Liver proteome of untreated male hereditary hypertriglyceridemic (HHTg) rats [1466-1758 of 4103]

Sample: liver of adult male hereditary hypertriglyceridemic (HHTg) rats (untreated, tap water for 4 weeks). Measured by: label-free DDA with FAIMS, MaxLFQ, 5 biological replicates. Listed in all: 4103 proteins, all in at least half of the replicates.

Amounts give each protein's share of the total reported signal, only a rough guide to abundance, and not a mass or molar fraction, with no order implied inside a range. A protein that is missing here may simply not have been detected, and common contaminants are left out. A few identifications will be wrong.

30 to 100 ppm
Gene	Protein
A0A0G2K5C9	
A0A0G2K6E7	
A0A1W2Q655	
A1cf	APOBEC1 complementation factor
Abca6	ATP binding cassette subfamily A member 6
Abcc2	ATP-binding cassette sub-family C member 2
Abcd1	ATP-binding cassette sub-family D member 1
Acacb	acetyl-CoA carboxylase
Acbd5	Acyl-CoA-binding domain-containing protein 5
Acsl6	Long-chain-fatty-acid--CoA ligase 6
Adap2	Arf-GAP with dual PH domain-containing protein 2
Adssl1	Adenylosuccinate synthetase isozyme 1
Afg3l2	AFG3 like matrix AAA peptidase subunit 2
Aga	N(4)-(Beta-N-acetylglucosaminyl)-L-asparaginase
Agt	Angiotensinogen
Ahnak	AHNAK nucleoprotein
Aimp1	Aminoacyl tRNA synthetase complex-interacting multifunctional protein 1
Akap17a	A-kinase anchoring protein 17A
Akr1c1	Aldo-keto reductase family 1, member C1
Alcam	CD166 antigen
Ap1g2	Junctophilin
Ap2s1	AP-2 complex subunit sigma
Apex1	DNA repair nuclease/redox regulator APEX1
Apoa4	Apolipoprotein A-IV
Apoo	MICOS complex subunit
Arfgap2	ADP-ribosylation factor GTPase-activating protein 2
Arl14ep	ARL14 effector protein
Arpc1a	Actin-related protein 2/3 complex subunit 1A
Arsb	Arylsulfatase B
Asmtl	Acetylserotonin O-methyltransferase-like
Asph	Aspartate-beta-hydroxylase
Aspn	
Atp1b1	Sodium/potassium-transporting ATPase subunit beta-1
Atp5pf	ATP synthase peripheral stalk subunit F6, mitochondrial
Atp6v1b2	V-type proton ATPase subunit B, brain isoform
Bola1	BolA-like protein 1
Bpnt1	3'(2'),5'-bisphosphate nucleotidase 1
Bzw1	eIF5-mimic protein 2
C1h19orf12	Similar to human chromosome 19 open reading frame 12
C9	Complement component C9
Ca5a	Carbonic anhydrase 5A, mitochondrial
Capn2	Calpain-2 catalytic subunit
Capza1	F-actin-capping protein subunit alpha-1
Ccdc22	Coiled-coil domain-containing protein 22
Ccdc47	PAT complex subunit CCDC47
Cdh2	Cadherin-2
Ces2c	Acylcarnitine hydrolase
Cfh	Complement factor H
Ckb	Creatine kinase B-type
Clic1	Chloride intracellular channel protein 1
Cnpy3	Protein canopy homolog 3
Col1a1	Collagen alpha-1(I) chain
Col1a2	Collagen alpha-2(I) chain
Cops4	COP9 signalosome complex subunit 4
Cops6	COP9 signalosome complex subunit 6
Coq6	Ubiquinone biosynthesis monooxygenase COQ6, mitochondrial
Coro1c	Coronin
Cotl1	Coactosin-like protein
Cryl1	Lambda-crystallin homolog
Csnk2a1	Casein kinase II subunit alpha
Cul2	Cullin 2
Cybc1	Cytochrome b-245 chaperone 1
Cyfip1	Cytoplasmic FMR1-interacting protein
Cyp2j3	Cytochrome P450 2J3
Cyp3a1	Cytochrome P450 3A1
Cyp4a10	Cytochrome P450 4A10
Cyp7a1	Cytochrome P450 7A1
Czib	CXXC motif containing zinc binding protein
Ddrgk1	DDRGK domain-containing protein 1
Ddx6	Probable ATP-dependent RNA helicase DDX6
Dhx15	RNA helicase
Dhx9	RNA helicase
Dnajc11	
Dnm1l	Dynamin-1-like protein
Dnph1	5-hydroxymethyl-dUMP N-hydrolase
Dpm1	Dolichol-phosphate mannosyltransferase subunit 1
Dpp8	
Dpp9	dipeptidyl-peptidase IV
Dsp	Desmoplakin
Dync1i2	Cytoplasmic dynein 1 intermediate chain 2
Dynll2	Dynein light chain 2, cytoplasmic
Eefsec	
Egfr	Receptor protein-tyrosine kinase
Eif1	Eukaryotic translation initiation factor 1
Eif3i	Eukaryotic translation initiation factor 3 subunit I
Eif3j	Eukaryotic translation initiation factor 3 subunit J
Eif3k	Eukaryotic translation initiation factor 3 subunit K
Eif4e	Eukaryotic translation initiation factor 4E
Emc8	ER membrane protein complex subunit 8
Enpp1	Ectonucleotide pyrophosphatase/phosphodiesterase family member 1
Erlin1	Erlin-1
Ewsr1	EWS RNA-binding protein 1
F11r	Junctional adhesion molecule A
F12	Coagulation factor XII
F1LZY6	
Fam136a	Protein FAM136A
Fdx1	Adrenodoxin, mitochondrial
Fech	Ferrochelatase
Fermt2	FERM domain containing kindlin 2
Fetub	Fetuin-B
Flad1	
Flna	
Gale	UDP-glucose 4-epimerase
Galt	Galactose-1-phosphate uridylyltransferase
Get3	ATPase Get3
Glrx	Glutaredoxin-1
Gmppa	Mannose-1-phosphate guanylyltransferase regulatory subunit alpha
Gmppb	
Gmps	GMP synthase [glutamine-hydrolyzing]
Golga4	Golgin subfamily A member 4
Gorasp2	Golgi reassembly-stacking protein 2
Gphn	Gephyrin
Grb2	Growth factor receptor-bound protein 2
Gstm4	Glutathione S-transferase Mu 4
Hdhd2	Haloacid dehalogenase-like hydrolase domain-containing protein 2
Hmbs	Porphobilinogen deaminase
Hnrnpa0	Heterogeneous nuclear ribonucleoprotein A0
Hnrnpr	Heterogeneous nuclear ribonucleoprotein Q
Hspg2	Heparan sulfate proteoglycan 2
Hsph1	Heat shock protein 105 kDa
Htra2	Serine protease HTRA2, mitochondrial
Iars1	Isoleucine--tRNA ligase, cytoplasmic
Idh3B	Isocitrate dehydrogenase [NAD] subunit beta, mitochondrial
Idi1	Isopentenyl-diphosphate Delta-isomerase 1
Ilk	Scaffold protein ILK
Inf2	Inverted formin-2
Ipo7	Importin 7
Isoc2	Isochorismatase domain-containing protein 2
Itih2	Inter-alpha-trypsin inhibitor heavy chain 2
Kank2	KN motif and ankyrin repeat domain-containing protein 2
Kras	GTPase KRas
Ktn1	Kinectin 1
L2hgdh	L-2-hydroxyglutarate dehydrogenase, mitochondrial
L3hypdh	
Lamp2	Lysosome-associated membrane glycoprotein 2
Lancl1	Glutathione S-transferase LANCL1
Lars1	Leucine--tRNA ligase, cytoplasmic
Lgmn	Legumain
Llgl2	LLGL scribble cell polarity complex component 2
Lrpap1	Alpha-2-macroglobulin receptor-associated protein
Lrrc40	Leucine rich repeat containing 40
Lum	Lumican
Lyrm4	LYR motif containing 4
Mbl1	Mannose-binding protein A
Mbl2	Mannose-binding protein C
Mbnl1	Muscleblind-like splicing regulator 1
Mcts1	Malignant T-cell-amplified sequence 1
Mdp1	Magnesium-dependent phosphatase 1
Meak7	MTOR-associated protein MEAK7
Memo1	Protein MEMO1
Mettl27	Methyltransferase like 27
Mgst2	Microsomal glutathione S-transferase 2
Mia2	MIA SH3 domain ER export factor 2
Mia3	MIA SH3 domain ER export factor 3
Mmab	Metabolism of cobalamin associated B
Mpdu1	Mannose-P-dolichol utilization defect 1 protein
Mpv17	Mitochondrial inner membrane protein Mpv17
Mrc1	Macrophage mannose receptor 1
Mrpl10	Large ribosomal subunit protein uL10m
Mrpl12	Large ribosomal subunit protein bL12m
Mrps2	Mitochondrial ribosomal protein S2
Msmo1	Methylsterol monooxygenase 1
Mt-co1	Cytochrome c oxidase subunit 1
Mt-nd1	NADH-ubiquinone oxidoreductase chain 1
Mtfp1	
Mtx1	Metaxin-1
Myo1d	Unconventional myosin-Id
Nags	N-acetylglutamate synthase
Nat8/Nat8b	N-acetyltransferase 8
Ndufa11	NADH dehydrogenase [ubiquinone] 1 alpha subcomplex subunit 11
Ndufa3	NADH dehydrogenase [ubiquinone] 1 alpha subcomplex subunit 3
Ndufa7	NADH dehydrogenase [ubiquinone] 1 alpha subcomplex subunit 7
Ndufb6	
Ndufb8	NADH dehydrogenase [ubiquinone] 1 beta subcomplex subunit 8, mitochondrial
Ndufb9	NADH dehydrogenase [ubiquinone] 1 beta subcomplex subunit 9
Ndufv3	NADH dehydrogenase [ubiquinone] flavoprotein 3, mitochondrial
Nhlrc2	NHL repeat-containing protein 2
Nlrx1	NLR family member X1
Nmt1	Glycylpeptide N-tetradecanoyltransferase 1
Nob1	RNA-binding protein NOB1
Nono	Non-POU domain-containing octamer-binding protein
Nop58	Nucleolar protein 58
Npepl1	Aminopeptidase-like 1
Nsun2	tRNA (cytosine(34)-C(5))-methyltransferase
Nt5c2	Cytosolic purine 5'-nucleotidase
Nt5e	5'-nucleotidase
Nudc	Nuclear migration protein nudC
Nup98	Nuclear pore complex protein Nup98-Nup96
Ociad2	OCIA domain containing 2
Oxsm	3-oxoacyl-[acyl-carrier-protein] synthase, mitochondrial
Pabpn1	Polyadenylate-binding protein 2
Pacsin2	Protein kinase C and casein kinase substrate in neurons 2 protein
Pacsin3	Protein kinase C and casein kinase substrate in neurons 3
Pcbd2	Thioredoxin domain containing 15
Pdap1	28 kDa heat- and acid-stable phosphoprotein
Pdk2	[Pyruvate dehydrogenase (acetyl-transferring)] kinase isozyme 2, mitochondrial
Pdlim5	PDZ and LIM domain protein 5
Pepd	Xaa-Pro dipeptidase
Pex16	Peroxisomal membrane protein PEX16
Pfdn6	Prefoldin subunit 6
Pfkl	ATP-dependent 6-phosphofructokinase, liver type
Phpt1	
Phykpl	Agxt2l2 protein
Pik3r1	Phosphatidylinositol 3-kinase regulatory subunit alpha
Pitpna	Phosphatidylinositol transfer protein alpha isoform
Pitpnb	Phosphatidylinositol transfer protein beta isoform
Pkml1	Pyruvate kinase
Plaa	Phospholipase A-2-activating protein
Plpbp	Pyridoxal phosphate homeostasis protein
Ppm1b	Protein phosphatase 1B
Ppp1cb	Serine/threonine-protein phosphatase PP1-beta catalytic subunit
Ppp1r8	
Ppp2r4	Serine/threonine-protein phosphatase 2A activator
Ppp6r3	Protein phosphatase 6, regulatory subunit 3
Prkaa2	5'-AMP-activated protein kinase catalytic subunit alpha-2
Prpf8	Pre-mRNA-processing-splicing factor 8
Prpsap1	Phosphoribosyl pyrophosphate synthase-associated protein 1
Prune1	Exopolyphosphatase PRUNE1
Psmb5	Proteasome subunit beta type-5
Psmd8	26S proteasome non-ATPase regulatory subunit 8
Purb	Transcriptional regulator protein Pur-beta
Pxn	Paxillin
Pygb	Glycogen phosphorylase, brain form
Rab6a	Ras-related protein Rab-6A
Rab8a	Ras-related protein Rab-8A
Rai14	Ankycorbin
Ralgapb	Ral GTPase-activating protein subunit beta
Rbbp7	Histone-binding protein RBBP7
Rig1	RNA helicase
Rnf123	E3 ubiquitin-protein ligase RNF123
Rnpep	Aminopeptidase B
Rock1	Rho-associated protein kinase 1
Rps26	Small ribosomal subunit protein eS26
Rsu1	Ras suppressor protein 1
Samm50	Sorting and assembly machinery component 50 homolog
Sbds	Ribosome maturation protein SBDS
Scd1	Acyl-CoA desaturase 1
Sdf2l1	Stromal cell-derived factor 2-like 1
Sdhd	Succinate dehydrogenase [ubiquinone] cytochrome b small subunit, mitochondrial
Sec24c	SEC24 homolog C, COPII coat complex component
Sec62	Translocation protein SEC62
Sephs1	Selenide, water dikinase 1
Septin11	Septin-11
Septin2	Septin-2
Septin7	Septin-7
Serbp1	SERPINE1 mRNA-binding protein 1
Serpina4	Serpin family A member 4
Serping1	Plasma protease C1 inhibitor
Sh3bgrl	SH3 domain-binding glutamic acid-rich-like protein
Sirt3	NAD-dependent protein deacetylase
Skic8	Superkiller complex protein 8
Slc25a42	Mitochondrial coenzyme A transporter SLC25A42
Snrnp70	
Snrpd2	Small nuclear ribonucleoprotein Sm D2
Snx3	Sorting nexin-3
Snx5	Sorting nexin-5
Snx6	Sorting nexin
Sorbs2	Sorbin and SH3 domain-containing protein 2
Sptlc2	Serine palmitoyltransferase 2
Srm	Spermidine synthase
Srsf7	Serine/arginine-rich splicing factor 7
Ssbp1	Single-stranded DNA-binding protein, mitochondrial
St8sia3	ST8 alpha-N-acetyl-neuraminide alpha-2,8-sialyltransferase 3
Stat1	Signal transducer and activator of transcription 1
Steap4	Metalloreductase STEAP4
Sub1	Activated RNA polymerase II transcriptional coactivator p15
Tdo2	Tryptophan 2,3-dioxygenase
Tgfbi	Transforming growth factor-beta-induced protein ig-h3
Thrsp	Thyroid hormone-inducible hepatic protein
Tm9sf3	Transmembrane 9 superfamily member
Tm9sf4	Transmembrane 9 superfamily member 4
Tmed2	Transmembrane emp24 domain-containing protein 2
Tmem126a	Transmembrane protein 126A
Tom1	Target of myb1 homolog (Chicken)
Tpp2	Tripeptidyl-peptidase 2
Twf1	Twinfilin-1
Uba5	Ubiquitin-like modifier-activating enzyme 5
Ubqln1	Ubiquilin-1
Umps	
Upf1	Regulator of nonsense transcripts 1
Usp14	Ubiquitin carboxyl-terminal hydrolase
Utrn	Utrophin
Vbp1	
Vkorc1l1	Vitamin K epoxide reductase complex subunit 1-like protein 1
Vps25	Vacuolar protein-sorting-associated protein 25
Vps26a	Vacuolar protein sorting-associated protein 26A
Vps4b	vesicle-fusing ATPase
Vwa5a	von Willebrand factor A domain-containing protein 5A
Wdr6	tRNA (34-2'-O)-methyltransferase regulator WDR6
Xpnpep1	Xaa-Pro aminopeptidase 1
Zer1	Protein zer-1 homolog
Zng1	Zinc-regulated GTPase metalloprotein activator 1
Zyg11b	Zyg-11 family member B, cell cycle regulator